Title: Metabolites detected in untreated mouse Pfa1 embryonic fibroblasts at 30 hours

Pfa1 cells are immortalized mouse embryonic fibroblasts that carry a floxed Gpx4 gene and a tamoxifen-activatable Cre recombinase, so tamoxifen deletes GPX4 and triggers ferroptosis. This is the untreated reference culture, harvested 30 hours after seeding. Cells were washed in cold PBS and extracted in cold methanol, acetonitrile and water, then analysed by hydrophilic interaction LC-MS.

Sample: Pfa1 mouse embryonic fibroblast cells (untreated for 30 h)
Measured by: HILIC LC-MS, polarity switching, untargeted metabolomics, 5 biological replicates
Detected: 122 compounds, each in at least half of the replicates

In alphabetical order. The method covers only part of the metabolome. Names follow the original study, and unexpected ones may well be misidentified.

1-Methyladenosine; 1-Methylnicotinamide; 2-Hydroxyglutaric acid; 2-Oxoglutaric acid; 2-Oxoisovaleric acid; 2-Phosphoglyceric acid or 3-Phosphoglyceric acid; 4-Hydroxyphenyllactic acid; 4-Hydroxyproline; 4-Methyl-2-oxopentanoic acid; 5'-Methylthioadenosine; Acetyl-CoA; Aconitic acid; Adenosine; ADP; ADP-ribose; Alanine; Allantoin; AMP; Anserine; Arginine; Argininosuccinic acid; Asparagine; Aspartic acid; ATP.
beta-Alanine; Betaine; CAR 2:0; CAR 3:0; CAR 4:0; CAR 5:0; CAR 6:0; Carnitine; Carnosine; CDP; CDP-choline; Choline; Citric acid; Citrulline; CMP; CMP-N-acetylneuraminic acid; Coenzyme A; Creatine; Creatinine; CTP; Cyclic ADP-ribose; Cystathionine; Cysteinylglycine: found in 4 of 5; Cystine.
Cytidine; Cytosine; dATP: found in 4 of 5; dCTP; Deoxycarnitine; Deoxyuridine; Dihydroorotic acid; Dihydroxyacetone phosphate; Dimethylarginine; dTTP; epsilon-(gamma-Glutamyl)lysine; Erythritol; Erythronic acid or Threonic acid; Folic acid; Formiminoglutamic acid; Fumaric acid; gamma-Glutamylcysteine: found in 4 of 5; gamma-Glutamylglutamic acid; gamma-Glutamylglycine; GDP; GDP-fucose; GDP-glucose; Gluconic acid; Glucosamine 6-phosphate.
Glucose; Glutamic acid; Glutamine; Glutathione; Glyceraldehyde 3-phosphate; Glycerol 2-phosphate; Glycerol 3-phosphate; Glycerophosphocholine; Glycine; GMP; GTP; Guanidoacetic acid; Hexosamine; Hexose bisphosphate; Hexose phosphate; Hippuric acid; Histidine; Homoarginine; Homocitrulline; Hypotaurine; Hypoxanthine; IMP; Indole-3-acetic acid; Indole-3-acrylic acid.
Indole-3-carboxaldehyde; Inosine; Inositol; Isoleucine; Kynurenic acid; Kynurenine; Lactic acid; Leucine; Lysine; Malic acid; Methionine; Methionine sulfone; Methylhistidine; N-Acetylarginine; N-Acetylaspartic acid; N-Acetylglutamic acid; N-Acetylglutamine; N-Acetylhistidine; N-Acetylmethionine; N-Acetylneuraminic acid; N-Acetylserine; N6,N6,N6-Trimethyllysine; N6-Methyllysine; NAD+.
NADH; S-Sulfocysteine.

The list is alphabetical, not ranked by amount. It covers central carbon metabolism, amino acids, nucleotides, acylcarnitines and glutathione-related compounds, as expected for a polar extract of cultured cells. A few entries, such as indole-3-acrylic acid or hippuric acid, are more typical of microbial or dietary metabolism and may come from the serum-containing medium or be uncertain identifications.